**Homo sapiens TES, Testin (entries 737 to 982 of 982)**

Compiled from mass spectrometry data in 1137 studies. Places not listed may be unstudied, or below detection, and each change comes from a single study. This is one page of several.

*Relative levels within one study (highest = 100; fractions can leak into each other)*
- fractions of HEK293T cells: whole 100, microsomes 55, SEC61b-positive ER membrane vesicles 39
- fractions of aorta: heparin cation exchange peak 100, whole extract 45, anion exchange late peak 22

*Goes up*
- human 22Rv1 prostate cancer cells; PeS-9 (4 µM, 48 h) vs DMSO vehicle: 1.7× (n=3)
- human A375 melanoma cells; auranofin vs untreated control: 1.6× (n=3)
- human A549 lung carcinoma cells (lysate); actinomycin D + nutlin-3a vs untreated: 2.9× (n=3)
- human A673 Ewing sarcoma cells with doxycycline-inducible EWSR1-FLI1 shRNA; doxycycline-induced EWSR1-FLI1 knockdown vs untreated: 1.9× (n=3)
- primary human alveolar type 2 epithelial cells cultured in decellularized human lung slices (newly synthesized proteins); TGF-β1 (2 ng/ml, days 7-13) vs untreated, both at day 13: 1.7× (n=4)
- human ASC/TERT1 adipose-derived mesenchymal stem cells carrying an empty vector; osteogenic induction for 14 days vs growth medium (day 0), mock control cells: 7.5× (n=3)
- human ASC/TERT1 adipose-derived mesenchymal stem cells carrying a control shRNA vector; osteogenic induction for 14 days vs growth medium (day 0), control shRNA cells: 5.8× (n=3)
- large extracellular vesicles isolated from blood plasma of healthy adults; 7 days storage vs immediate processing, citrate tube: quantified only in Citrate 7 d (n=3)
- washed human blood platelets incubated in platelet-rich plasma; TL12-186 (3 µM, 20 h) vs DMSO: 1.6× (n=3)
- human Calu-3 cells; SARS-CoV-2 infection (24 h) vs mock: 1.8× (n=3)
- chronically stimulated human primary CD8+ T cells expanded in culture; TWS119 (7 µmol/L) vs DMSO: 2× (n=3)
- colorectal cancer patient-derived organoid cells expanded in culture; interferon gamma (600 ng/ml, 48 h) vs DMSO vehicle control: 1.3× (n=3)
- human cultured cell line; 17-AAG vs DMSO, in CHIP knockout cells: 2.5× (n=3)
- cultured human cells; FBL knockdown vs scrambled control, 48 h: 1.5× (n=3)
- cultured human cells; FBL knockdown vs scrambled control, 96 h: 1.5× (n=3)
- human cultured cells; cysteine vs untreated: 1.6× (n=3)
- embryoid bodies differentiated from human H9 embryonic stem cells vs human H9 embryonic stem cells; embryoid body differentiation vs undifferentiated stem cells: 1.3× (n=3)
- embryoid bodies differentiated from human HS980 embryonic stem cells vs human HS980 embryonic stem cells; embryoid body differentiation vs undifferentiated stem cells: 1.8× (n=3)
- human EW-1 Ewing sarcoma cells with doxycycline-inducible EWSR1-FLI1 shRNA; doxycycline-induced EWSR1-FLI1 knockdown vs untreated: 1.8× (n=3)
- human EW-22 Ewing sarcoma cells with doxycycline-inducible EWSR1-FLI1 shRNA; doxycycline-induced EWSR1-FLI1 knockdown vs untreated: 2× (n=3)
- human EW-7 Ewing sarcoma cells with doxycycline-inducible EWSR1-FLI1 shRNA; doxycycline-induced EWSR1-FLI1 knockdown vs untreated: 1.7× (n=3)
- microdissected parenchymal regions of pancreas from pancreatic ductal adenocarcinoma patients; neoplastic parenchyma vs histologically healthy acinar parenchyma: 1.8× (n=9)
- human HCT116 colorectal cancer cells; BRG1 knockout after 8 months vs early time point: 2× (n=2)
- human HCT116 cells with auxin-inducible degron-tagged UPF1; auxin-induced UPF1 depletion (24 h) vs DMSO: 1.5× (n=4)
- human Flp-In T-REx HEK293 cells inducibly expressing V5-FLAG-tagged GCase or empty vector; L444P GCase overexpression vs empty vector: 1.3× (n=2)
- human HEK293 cells; COX6B1 knockout vs wild type: 1.6× (n=3)
- human HEK293 wild-type cells; hypoxia (1% O2, 1 week) vs normoxia (21% O2): 1.5× (n=3)
- human HEK293T cells; chronic heat stress 39 °C for 1 day vs 37 °C, wild type: 1.7× (n=3)
- human HEK293T cells; chronic heat stress 39 °C for 1 day vs 37 °C, Hsp90α knockout: 1.6× (n=3)
- human HEK293T cells; chronic heat stress 39 °C for 4 days vs 37 °C, Hsp90α knockout: 2× (n=3)
- human HEK293T cells; DMAC1 knockout vs wild type: 1.7× (n=3)
- human HEK293T cells; MLN4924 vs DMSO in cysteine-free medium: 1.5× (n=4)
- human induced pluripotent stem cells undergoing hepatogenic differentiation; day 12 of hepatogenic differentiation vs day 0 undifferentiated: 1.8× (n=4)
- hepatic progenitor cells (day 9 of differentiation) derived from human embryonic stem cells; HNF4A DNA-binding domain deletion vs wild type, at day 9: 1.7× (n=4)
- immature hepatocytes (day 16 of differentiation) derived from human embryonic stem cells; HNF4A DNA-binding domain deletion vs wild type, at day 16: 1.9× (n=4)
- human HT29 colorectal cancer cells; PHD2 and GSTP1 double knockout vs control: 1.6× (n=3)
- human HT-29 colorectal adenocarcinoma cells; 25 µM mitragynine (24 h) vs DMSO vehicle: 1.8× (n=5)
- human HT-29 colorectal adenocarcinoma cells; 50 µM mitragynine (24 h) vs DMSO vehicle: 1.9× (n=5)
- human hTERT RPE-1 retinal pigment epithelial cells; ionizing radiation-induced senescence vs proliferating cells: 1.8× (n=4)
- human Huh7 hepatoma cells; SARS-CoV infection (48 h) vs mock: 1.3× (n=3)
- human Huh7.5 hepatoma cells transduced with lentivirus; dengue virus 2 infection vs mock, in empty-vector control cells: 1.8× (n=5)
- proliferative early-passage human IMR90 lung fibroblasts; serum starvation (0.01% FBS, 1 day) vs complete medium: 1.9× (n=3)
- induced hepatocytes differentiated from human iPSCs in culture vs human induced pluripotent stem cells; induced hepatocytes vs iPSCs, both control: 1.8× (n=5)
- human iPSC-derived NGN2-induced glial-free excitatory neurons (igNeurons) differentiated from iPSCs; 9 days of differentiation vs undifferentiated iPSCs: 2.2× (n=3)
- human iPSC-derived NGN2-induced glial-free excitatory neurons (igNeurons) differentiated from iPSCs; day 15 vs day 9 of differentiation: 1.5× (n=3)
- human iPSC-derived NGN2-induced glial-free excitatory neurons (igNeurons) differentiated from iPSCs; day 40 neurons vs undifferentiated iPSCs: 3× (n=3)
- human iPSC-derived cells carrying doxycycline-inducible NGN2, cultured feeder-free; day 7 of neuronal induction vs undifferentiated iPSCs: 2.1× (n=3)
- human iPSC-derived cells carrying doxycycline-inducible NGN2, cultured feeder-free; day 14 of neuronal induction vs undifferentiated iPSCs: 2.3× (n=3)
- human induced pluripotent stem cells 201B7 vs human dermal fibroblasts HDF1388 in culture; iPSC 201B7 vs parental dermal fibroblasts: 2.4× (n=3)
- decellularized extracellular matrix deposited by iPSC-derived cardiac fibroblasts; pro-fibrotic conditions (no bFGF, higher seeding density) vs control (bFGF): 9.2× (n=3)
- human iPSC-derived cardiomyocytes; day 60 vs day 5 of maturation, wild type: 2.8× (n=3)
- human iPSC-derived cardiomyocytes; day 60 vs day 5 of maturation, cTnC D65A mutant: 2.3× (n=3)
- human iPSC-derived endothelial cells vs human induced pluripotent stem cells; iPSC-derived endothelial cells (day 21) vs undifferentiated iPSCs: 8.9× (n=3)
- human induced pluripotent stem cells differentiated into keratinocytes in culture; day 17 of differentiation vs day 0: 9.5× (n=5)
- human KOLF2.1J iPSCs differentiated into neurons in culture; day 14 of neuronal differentiation vs undifferentiated iPSCs: 2.1× (n=5)
- human KOLF2.1J iPSCs differentiated into neurons in culture; day 21 of neuronal differentiation vs undifferentiated iPSCs: 2.3× (n=5)
- human KOLF2.1J iPSCs differentiated into neurons in culture; day 28 of neuronal differentiation vs undifferentiated iPSCs: 2.4× (n=5)
- human NGN3-inducible iPSC-derived neurons (NGN3m line) differentiated in culture; day 1 vs day 0 of doxycycline-induced NGN3 differentiation: 1.9× (n=3)
- human Ff-I01 iPSCs differentiated into hepatocyte-like cells in 2D culture; day 4 of differentiation vs day 0 iPSCs: 1.8× (n=2)
- human Ff-I01 iPSCs differentiated into hepatocyte-like cells in 2D culture; day 21 of differentiation vs day 0 iPSCs: 2.5× (n=3)
- human jejunal enteroids derived from adult stem cells; apical-out suspension culture vs Matrigel culture, both in differentiation medium for 6 days: 1.6× (n=4)
- human JMSU1 bladder cancer cells; erdafitinib-resistant vs parental: 3.8× (n=3)
- human K562 cells with SNORD127 gene inactivated; PMA vs untreated, in SNORD127-inactivated cells: 2× (n=3)
- human K562 cells with SNORD91A gene inactivated; PMA vs untreated, in SNORD91A-inactivated cells: 2× (n=4)
- lysosomes isolated by Lyso-IP from human K562 CRISPRi cells (total lysosomal extract); ATP6V1E1 knockdown vs non-targeting control: 1.3× (n=3)
- human imatinib-resistant ImR K562 cells transduced with shRNA; LIN28A shRNA knockdown vs scrambled shRNA: 1.4× (n=3)
- adjacent non-tumour kidney tissue from patients with chromophobe renal cell carcinoma; chromophobe renal cell carcinoma tumour vs adjacent healthy kidney tissue: 3× (n=10)
- left ventricular myocardial tissue of human adults; aortic valve stenosis vs mitral valve regurgitation: 1.5× (n=17)
- liver tissue from patients with hepatocellular carcinoma; hepatocellular carcinoma tumor vs adjacent non-tumor tissue: 2.5× (n=124)
- formalin-fixed paraffin-embedded liver tissue from patients with hepatocellular carcinoma; lymphocyte-rich hepatocellular carcinoma vs adjacent normal tissue: 3.2× (n=13)
- immune cell-depleted cell pellets (tumor, hepatocyte and stromal cells) from liver tissue of patients with hepatocellular carcinoma; hepatocellular carcinoma tumor vs adjacent non-tumorous liver: 1.9× (n=29)
- RIPA-soluble protein fraction of human liver tissue; severe alcohol-related hepatitis vs healthy liver: 3.5× (n=11)
- RIPA-soluble protein fraction of human liver tissue; alcohol-related cirrhosis vs healthy liver: 1.8× (n=11)
- RIPA-insoluble protein fraction of human liver tissue; severe alcohol-related hepatitis vs healthy liver: 2.2× (n=11)
- RIPA-insoluble protein fraction of human liver tissue; severe alcohol-related hepatitis vs alcohol-related cirrhosis: 2.2× (n=11)
- human LNCaP cells grown in charcoal-stripped serum medium; 10 nM R1881 vs ethanol vehicle: 1.9× (n=3)
- human LNCaP cells; compound T (48 h) vs DMSO: 2.1× (n=3)
- human LUHMES cells differentiated towards neurons in culture; day 15 of differentiation vs day 0, wild type: quantified only in WT day 15 (n=3)
- human MCF10A cells; TGF-β1 (10 days) vs untreated: 1.6× (n=2)
- human MCF-7 breast cancer cells; FGF2 (24 h) vs control: 2.1× (n=3)
- human MCF-7 breast cancer cells; FGF4 (24 h) vs control: 2.3× (n=3)
- human MCF7 breast cancer cells; STARD7 shRNA knockdown vs control shRNA: 1.5× (n=3)
- human MDA-MB-231 triple-negative breast cancer cells; radioresistant vs parental (radiosensitive): 3.2× (n=3)
- human MHH-ES-1 Ewing sarcoma cells with doxycycline-inducible EWSR1-FLI1 shRNA; doxycycline-induced EWSR1-FLI1 knockdown vs untreated: 1.8× (n=3)
- chromatin-enriched fraction of human H9 naive pluripotent stem cells; DNMT3L knockout vs wild type: 1.7× (n=3)
- human OMM2.5 uveal melanoma cells expressing Cas9 with a doxycycline-inducible CDS2 sgRNA; doxycycline-induced CDS2 knockout vs DMSO vehicle: 1.4× (n=3)
- formalin-fixed paraffin-embedded pancreas tissue from people; pancreatic ductal adenocarcinoma vs normal: 1.5× (n=9)
- pancreatic cells differentiated in vitro from human embryonic stem cell line HUES8; day 59 duct-like organoids vs day 13 pancreatic progenitors: 2.1× (n=3)
- human PC-3 prostate cancer cells; long-term zinc treatment vs untreated: 1.6× (n=3)
- human PC3 prostate cancer cells vs human RWPE-1 benign prostate epithelial cells; PC3 prostate cancer cells vs benign RWPE-1 cells, both in MEM: 1.5× (n=3)
- human POE Ewing sarcoma cells with doxycycline-inducible EWSR1-FLI1 shRNA; doxycycline-induced EWSR1-FLI1 knockdown vs untreated: 2× (n=3)
- laser-microdissected cells from formalin-fixed prostate tissue of a patient with signet ring cell carcinoma; signet ring carcinoma cells vs non-cancerous epithelial cells: 2.7× (n=3)
- human RD embryonal rhabdomyosarcoma cells; STAU1 knockdown vs control: 2.2× (n=3)
- human RKO colorectal cancer cells; miR-497-5p mimic vs negative control mimic: 2.4× (n=3)
- human RPE1 cells arrested in G1 with palbociclib; palbociclib 6 days vs 2 days: 1.3× (n=3)
- in vitro differentiated human SGBS adipocytes; 10 µM TBBPA vs DMSO (8 days): 1.5× (n=4)
- human SH-SY5Y neuroblastoma cells; differentiated vs undifferentiated, wild type: 1.7× (n=3)
- human SH-SY5Y neuroblastoma cells; retinoic acid in 3% FBS for 6 days vs undifferentiated: 1.8× (n=3)
- human SH-SY5Y neuroblastoma cells; retinoic acid then retinoic acid plus TPA in 3% FBS for 6 days vs undifferentiated: 1.6× (n=3)
- human SH-SY5Y neuroblastoma cells; differentiation for 10 days vs undifferentiated, wild type: 2.7× (n=3)
- human SK-ES-1 Ewing sarcoma cells with doxycycline-inducible EWSR1-FLI1 shRNA; doxycycline-induced EWSR1-FLI1 knockdown vs untreated: 1.6× (n=3)
- sonicate fluid from arthroplasty components removed at revision surgery from people; periprosthetic joint infection vs non-infectious arthroplasty failure: 3.1× (n=24)
- human SUM159 breast cancer cells; MZ1-resistant vs parental: 2.8× (n=4)
- human SW1222 colorectal cancer cells; hypoxia vs normoxia, both at pH 6.4: 1.6× (n=3)
- human SW620 colorectal adenocarcinoma cells vs human SW480 colorectal adenocarcinoma cells; SW620 vs SW480 cells: 1.6× (n=3)
- PMA-differentiated human THP-1 macrophages vs human THP-1 cells; PMA-differentiated M0 macrophages vs undifferentiated THP-1 monocytes: 1.6× (n=3)
- human U1 promonocytic cells latently infected with HIV-1; DON vs untreated: 1.4× (n=3)
- human U1 promonocytic cells latently infected with HIV-1; DON plus prostratin vs untreated: 1.5× (n=3)
- human U937 promonocytic cells; DON plus prostratin vs untreated: 1.4× (n=3)
- human WERI-RB1 retinoblastoma cells; etoposide-resistant WERI-ETOR vs parental WERI-RB1: 5.3× (n=5)
- human WPMY-1 prostate stromal cells; miR-141 overexpression vs scrambled control: 2.3× (n=3)

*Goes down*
- human 22Rv1 prostate cancer cells vs human RWPE-1 benign prostate epithelial cells; 22Rv1 prostate cancer cells vs benign RWPE-1 cells, both in MEM: 1.9× (n=3)
- human 22Rv1 prostate cancer cells expressing CRISPRi; PTGES3 CRISPRi knockdown vs control sgRNA: 2.1× (n=3)
- primary human brain astrocytes cultured from healthy cortical tissue; HIV-1 and SARS-CoV-2 co-infection vs mock: 1.4× (n=3)
- primary B cells isolated from human peripheral blood and cultured; EBV infection (2 days) vs uninfected: 1.8× (n=3)
- primary B cells isolated from human peripheral blood and cultured; EBV infection (4 days) vs uninfected: 3.4× (n=3)
- primary B cells isolated from human peripheral blood and cultured; EBV infection (7 days) vs uninfected: 3.3× (n=3)
- primary B cells isolated from human peripheral blood and cultured; EBV infection (14 days) vs uninfected: 2.8× (n=3)
- primary B cells isolated from human peripheral blood and cultured; EBV infection (28 days) vs uninfected: 2.6× (n=3)
- human bone marrow-derived mesenchymal stromal cells expanded in culture; adipogenic differentiation (14 days) vs undifferentiated: 2.5× (n=5)
- human BT-549 breast cancer cells vs human MCF-10A breast epithelial cells; BT-549 triple-negative breast cancer cells vs non-tumorigenic MCF-10A cells: 21× (n=9)
- 10-week cortical organoids differentiated from human induced pluripotent stem cells vs human induced pluripotent stem cells (UCLiOO017-A-1 line); cortical organoids (IDMA medium) vs undifferentiated iPSCs: quantified only in iPSC (n=3)
- normal human dermal fibroblasts cultured in vitro; conversion into adipocyte-like cells vs non-converted fibroblasts: 4.3× (n=6)
- human neocortex-derived neuroepithelial stem cell cultures; 30 days of differentiation vs undifferentiated stem cells: 5.8× (n=3)
- human neocortex-derived neuroepithelial stem cell cultures; 60 days of differentiation vs undifferentiated stem cells: 4.5× (n=3)
- human neocortex-derived neuroepithelial stem cell cultures; 90 days of differentiation vs undifferentiated stem cells: 3.8× (n=3)
- human neocortex-derived neuroepithelial stem cell cultures; 120 days of differentiation vs undifferentiated stem cells: 3.6× (n=2)
- adipocytes differentiated in culture from stromal vascular fraction cells of human subcutaneous adipose tissue; rosiglitazone vs solvent control: 2.1× (n=7)
- laser-microdissected epithelial cells from human fallopian tube lesions and high-grade serous carcinoma; invasive carcinoma vs FOXJ1-negative epithelium: 1.6× (n=6)
- human HaCaT keratinocyte cells transduced with lentiviral shRNA; filaggrin shRNA knockdown vs scrambled shRNA control: 1.5× (n=4)
- human HEK293 cells; MFN2-FLAG re-expression vs MFN2 knockout: 1.8× (n=5)
- human HT-1080 fibrosarcoma cells; miR-940 overexpression vs control pre-miR transfection: 1.9× (n=4)
- H9 human embryonic stem cells differentiating into induced neurons by NGN2 induction; day 4 vs day 0 of neuronal differentiation: 1.9× (n=2)
- H9 human embryonic stem cells differentiating into induced neurons by NGN2 induction; day 6 vs day 0 of neuronal differentiation: 2.9× (n=2)
- H9 human embryonic stem cells differentiating into induced neurons by NGN2 induction; day 8 vs day 0 of neuronal differentiation: 3.4× (n=2)
- H9 human embryonic stem cells differentiating into induced neurons by NGN2 induction; day 10 vs day 0 of neuronal differentiation: 3.4× (n=2)
- H9 human embryonic stem cells differentiating into induced neurons by NGN2 induction; day 12 vs day 0 of neuronal differentiation: 3.6× (n=2)
- infrarenal abdominal aorta tissue from human adults; aneurysm tissue without thrombus vs control aorta: 5.7× (n=5)
- human KOLF2.1J iPSCs differentiated into neurons in culture; day 3 of neuronal differentiation vs undifferentiated iPSCs: 2.4× (n=5)
- human KOLF2.1J iPSCs differentiated into neurons in culture; day 7 of neuronal differentiation vs undifferentiated iPSCs: 2.8× (n=5)
- human NGN3-inducible iPSC-derived neurons (NGN3m line) differentiated in culture; day 5 vs day 3 of doxycycline-induced NGN3 differentiation: 1.8× (n=3)
- human Ff-I01 iPSCs differentiated into hepatocyte-like cells in 2D culture; day 7 of differentiation vs day 0 iPSCs: 1.3× (n=3)
- human K562 chronic myeloid leukemia cells and their imatinib-resistant derivative ImR; imatinib-resistant ImR vs parental K562, both drug-free: 1.7× (n=4)
- fresh-frozen tumour tissue from patients with liver or bile duct cancers; hepatocellular carcinoma vs intrahepatic cholangiocarcinoma on normal liver: 4.5× (n=6)
- human LNCaP prostate cancer cells vs human RWPE-1 benign prostate epithelial cells; LNCaP prostate cancer cells vs benign RWPE-1 cells, both in MEM: 2.7× (n=3)
- airway cells laser-microdissected from human lung tissue sections; fibrotic honeycomb airways vs non-fibrotic control airways: 1.5× (n=6)
- monocyte-derived myeloid cells from healthy human blood donors vs monocytes from healthy human blood donors; M1 macrophages vs monocytes: 2× (n=3)
- human MCF-7 breast cancer cells FACS-sorted from 3D spheroids; co-culture with neural progenitor cells vs spheroids alone: 1.6× (n=4)
- human MDA-MB-231 triple-negative breast cancer cells; cisplatin-resistant vs cisplatin-sensitive: 1.7× (n=3)
- human MDA-MB-231 triple-negative breast cancer cells; cisplatin-resistant vs cisplatin-sensitive: 1.6× (n=3)
- primary human myotubes differentiated in culture from skeletal muscle myoblasts in serum-free medium; IGF1 supplementation vs none, day 5 of differentiation: 1.6× (n=4)
- 3D neural stem cell spheroids derived from human SBAD2 iPSCs by neural induction vs human SBAD2 induced pluripotent stem cells; day 21 neural stem cells vs day 0 iPSCs: quantified only in hiPSC D0 (n=5)
- human OE33 oesophageal adenocarcinoma cells; radioresistant OE33R vs parental radiosensitive OE33P: 1.6× (n=4)
- human PaTu-8902 pancreatic cancer cells; 5 uM brequinar (24 h) vs DMSO: 1.4× (n=3)
- human PaTu-8902 pancreatic cancer cells; 500 nM brequinar (7 days) vs DMSO: 1.6× (n=3)
- human ReNcell neural stem cells differentiated into neurons; day 8 vs day 0 of neuronal induction, 2D culture: 1.6× (n=2)
- human ReNcell neural stem cells differentiated into neurons; day 18 vs day 0 of neuronal induction, 2D culture: 3.1× (n=2)
- human ReNcell neural stem cells differentiated into neurons; day 3 vs day 0 of neuronal induction, 3D culture: 1.6× (n=2)
- human ReNcell neural stem cells differentiated into neurons; day 8 vs day 0 of neuronal induction, 3D culture: 2.3× (n=2)
- human ReNcell neural stem cells differentiated into neurons; day 18 vs day 0 of neuronal induction, 3D culture: 3.1× (n=2)
- human RPE1 cells; TBC1D20 knockout vs wild type: 2.9× (n=3)
- human RPE1 cells arrested in G1 with palbociclib; enlarged cells vs contact-inhibited cells, both in palbociclib for 6 days: 1.4× (n=3)
- in vitro differentiated human SGBS adipocytes; rosiglitazone vs DMSO (8 days): 1.7× (n=3)
- in vitro differentiated human SGBS adipocytes; 10 µM TBBPS vs DMSO (8 days): 1.8× (n=4)
- human SH-SY5Y neuroblastoma cells; heterozygous USP7 knockout vs wild type, undifferentiated: 3.8× (n=3)
- human SH-SY5Y neuroblastoma cells; heterozygous USP7 knockout vs wild type, differentiated: 1.5× (n=3)
- full-thickness skin biopsies from leg wounds of healthy older adults; 2 days after wounding vs 1 day after wounding: 1.4× (n=14)
- full-thickness skin biopsies from leg wounds of healthy older adults; 7 days after wounding vs 1 day after wounding: 1.6× (n=14)
- patient-derived SU-DIPGXIII diffuse midline glioma cells; FB23-2 (8 µM, 24 h) vs DMSO: quantified only in DMSO control (n=3)
- in vitro stimulated primary human T cells; chronic vs acute stimulation at day 6: 2× (n=3)
- in vitro stimulated primary human T cells; chronic vs acute stimulation at day 8: 2.7× (n=3)
- serum-free conditioned medium from PMA-differentiated human THP-1 macrophages; M1 polarisation (IFN-γ and LPS) vs unpolarised M0: quantified only in M0 (n=3)
- human UM-Chor1 chordoma cells expressing Cas9; TBXT-inhibiting DARPin D4 vs control DARPin E3_5, both with non-targeting sgRNA: 2.5× (n=3)
- human UM-Chor1 chordoma cells expressing Cas9; TBXT-inhibiting DARPin D4 vs control DARPin E3_5, both with IGFBP3 knockout: 2× (n=3)

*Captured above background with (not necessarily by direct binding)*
- streptavidin pull-downs from human 16HBE bronchial epithelial cells; CAR-BirA BioID vs control construct: 44× (n=4)
- BioID streptavidin pull-downs of BirA*-GR from human Flp-In T-REx 293 cells vs streptavidin pull-downs of BirA* control from human Flp-In T-REx 293 cells; BirA*-GR pull-down vs BirA* alone, both vehicle-treated: 5.1× (n=2)
- streptavidin pull-downs from human HCT116 cells; RPN11-tag pull-down vs untagged wild-type control, both crosslinked: 3.1× (n=2)
- anti-HA immunoprecipitates from human HEK293 cells stably expressing GFP or HA-tagged mouse iRhom2; wild-type iRhom2-3xHA pull-down vs GFP control: 3.4× (n=3)
- streptavidin pull-downs of biotinylated proteins from human HEK293 Flp-In T-REx cells carrying BirA*-FLAG-HDLBP; BirA*-FLAG-HDLBP induced (doxycycline) vs uninduced, both with biotin: quantified only in HDLBP BioID (n=2)
- anti-GFP pull-downs from human HEK293 cells; GFP-NRBP1 pull-down vs wild-type cells (no GFP), untreated: 2.3× (n=5, technical repeats)
- streptavidin pull-downs of biotinylated proteins from human HEK293 DPP9 knockout Flp-In T-REx cells; HA-miniTurboID-DPP9 S730A pull-down vs cells without bait, both with thapsigargin: 5.6× (n=2)
- anti-HA immunoprecipitates from human HEK293 Flp-In T-REx FAM136A knockout cells grown on glucose; HA-CCDC127 pull-down vs mock, both in FAM136A knockout cells: quantified only in HA-CCDC127 (n=4)
- pull-downs from the nuclear fraction of DSP-crosslinked human HEK293-F cells; anti-CCT3 IP vs mock IgG IP, nuclear fraction: quantified only in nucleus CCT3 (n=4)
- NeutrAvidin pull-downs of biotinylated proteins from human HEK293T cells expressing mitochondria-targeted BioID2 fusions; active ARL5A (Q70L) bait vs BioID2 alone: 5.2× (n=3)
- NeutrAvidin pull-downs of biotinylated proteins from human HEK293T cells expressing mitochondria-targeted BioID2 fusions; active ARL5B (Q70L) bait vs BioID2 alone: 8.7× (n=3)
- Strep affinity pull-downs from human HEK293T cells; TwinStrep-AMPK alpha1 pull-down vs vector control pull-down: 6.3× (n=3)
- streptavidin pull-downs of APEX2-labelled proteins from doxycycline-induced human HEK293T cells expressing APEX2 fusion constructs; wild-type TTP-APEX2 pull-down vs GFP-APEX2 control: 2.9× (n=3)
- anti-FLAG pull-downs from human HEK293T cells; RPL19-9xFLAG pull-down vs parental HEK293T pull-down: 2.1× (n=4)
- anti-FLAG pull-downs from human Huh7 cells; ATG7(2) pull-down vs empty vector pull-down: 3× (n=3)
- anti-FLAG pull-downs from human Huh7 cells; ATG7(2) pull-down vs uninduced control pull-down: 3.5× (n=3)
- BAR pull-downs from human MCF7 cells; ERα BAR vs no-primary-antibody control: 3.4× (n=3)
- anti-HA pull-downs from human SH-SY5Y neuroblastoma cell lysates; HA-Ub-PA probe pull-down vs no-probe control: 2.4× (n=2)

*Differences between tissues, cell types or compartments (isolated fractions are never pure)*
- Homo sapiens; embryonal carcinoma cells vs foreskin fibroblasts: 4.3× lower (n=3)
- Homo sapiens; primary adipocytes vs stromal vascular fraction: 10× lower (n=7)
- guanidine-HCl extracts of thoracic aortic aneurysm tissue from patients; anion exchange late peak vs protein extract: 2.1× lower (n=4)
- guanidine-HCl extracts of thoracic aortic aneurysm tissue from patients; heparin cation exchange peak vs protein extract: 2× higher (n=4)
- Homo sapiens; blood outgrowth endothelial cells vs umbilical vein endothelial cells, both untreated: 1.7× higher (n=3)
- Homo sapiens CD4+ T cells; nucleus vs cytosol, resting cells: 3.9× lower (n=3)
- Homo sapiens CD4+ T cells; membrane/organelle fraction vs cytosol, resting cells: 3.5× lower (n=3)
- cortical brain tissue of healthy adult humans; isolated cerebral vessels vs bulk cortical tissue: 5.7× higher (n=4)
- Homo sapiens cultured cells; nucleus vs cytoplasm in mock-infected cells: 7.6× lower (n=4)
- Homo sapiens; cultured fibroblasts vs cultured keratinocytes: 3.5× lower (n=5)
- conditioned medium of human DiFi colorectal cancer cells; supermeres vs extracellular vesicle pellet, 3D culture: 5.1× lower (n=3)
- Homo sapiens; embryonic stem cells vs foreskin fibroblasts: 9.1× lower (n=3)
- laser-capture microdissected formalin-fixed lung tissue from humans; epithelium overlying fibroblastic foci vs IPF alveoli: 2.2× higher (n=11)
- Homo sapiens; fibroblasts vs embryonic stem cells: 2.3× lower (n=3)
- Homo sapiens; fibroblasts vs iPSCs: 2.3× higher (n=3)
- Homo sapiens; foreskin fibroblasts vs H9 embryonic stem cells: 2.1× higher (n=3)
- Homo sapiens; foreskin fibroblasts vs HS980 embryonic stem cells: 1.6× higher (n=3)
- Homo sapiens foreskin fibroblasts; nuclear vs cytoplasmic fraction, mock-infected: 2.1× lower (n=3)
- Homo sapiens; tumor cell regions vs cancer-associated fibroblast regions: 3.3× lower (n=3)
- Homo sapiens; HCT116 vs HCT15 cells, both with BSA vehicle: 1.8× higher (n=6)
- Homo sapiens HEK293F cells; nuclear fraction vs cytoplasmic fraction: 3× lower (n=4)
- human HEK293T cells expressing cleavable epitope-tagged REEP5; microsomes vs cell lysate: 1.4× lower (n=3)
- human HEK293T cells expressing cleavable epitope-tagged SEC61b; microsomes vs cell lysate: 1.8× lower (n=3)
- Homo sapiens; hepatic stellate cells vs hepatocytes: quantified only in Stellate cells (n=3)
- Homo sapiens; HepG2 cells vs PH5CH hepatocytes: 3.9× lower (n=3)
- Homo sapiens; HLE cells vs PH5CH hepatocytes: 6.8× lower (n=3)
- Homo sapiens; HT-29 cells vs iPSCs: 3.2× higher (n=3)
- Homo sapiens; Huh-7 Lunet hepatoma cells vs HEK293 cells: 2.1× higher (n=4)
- Homo sapiens; HUVECs vs iPSCs: 3.1× higher (n=3)
- Homo sapiens; hiPS cells vs HEK293 cells, both carrying inducible KRAB-dCas9: 2× lower (n=3)
- Homo sapiens iPSC-derived cortical neurons; neurites vs somata, wild-type ZNF804A: 2.5× higher (n=5)
- Homo sapiens; KURAMOCHI vs OVSAHO cells: 1.8× higher (n=6)
- Homo sapiens; KURAMOCHI vs NIHOVCAR3 cells: 4.2× higher (n=6)
- Homo sapiens; KURAMOCHI vs CAOV3 cells: 2.5× higher (n=6)
- Homo sapiens; MCF-7 vs HEK293 cells: 4.9× lower (n=3)
- Homo sapiens; monocytes vs CD8+ T cells: 3.5× lower (n=4)
- human neural stem cells; nucleus vs whole cell input: 1.9× lower (n=4)
- human neural stem cells; nucleus vs cytosol: 1.8× lower (n=4)
- Homo sapiens; islets vs exocrine tissue, non-pregnant: 1.6× lower (n=6)
- Homo sapiens; PC3 vs 22RV1 cells, both vehicle controls in full medium: 4.2× higher (n=2)
- Homo sapiens; RKO cells vs iPSCs: 1.4× higher (n=3)
- Homo sapiens cell surface; RS4;11 B-ALL cells vs EBV B lymphoblastoid cells: quantified only in EBV B cells (n=3)
- Homo sapiens; skull vs vertebra: 1.7× lower (n=15)
- Homo sapiens; fibroblast-like synoviocytes vs mesenchymal stromal cells: 3.3× lower (n=5)
- Homo sapiens; whole adipose tissue vs stromal vascular fraction: 2× lower (n=7)

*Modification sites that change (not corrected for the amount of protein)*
- K193 acetylation (Q9UGI8): human HAP1 cells; MS-275 (3 µM, 24 h) vs untreated: 1.5× higher (n=3)
- K24 acetylation (Q9UGI8): human HAP1 cells; MS-275 (3 µM, 24 h) vs untreated: 1.4× higher (n=3)
- K24 acetylation (Q9UGI8): human HAP1 cells; HDAC3 knockout with catalytically inactive HDAC3 vs wild type: 1.7× higher (n=3)
- K298 acetylation (Q9UGI8): human HAP1 cells; MS-275 (3 µM, 24 h) vs untreated: 1.5× higher (n=3)
- K298 acetylation (Q9UGI8): human HAP1 cells; HDAC3 knockout with catalytically inactive HDAC3 vs wild type: 2.1× higher (n=3)
- S168 phosphorylation (Q9UGI8): human BL-2 Burkitt lymphoma cells; 30 min anti-IgM stimulation vs unstimulated, both with DMSO solvent: 1.9× higher (n=2)
- S168 phosphorylation (Q9UGI8): human NCI-H358 lung cancer cells; MRTX1257 (72 h) vs DMSO: 1.3× lower (n=4)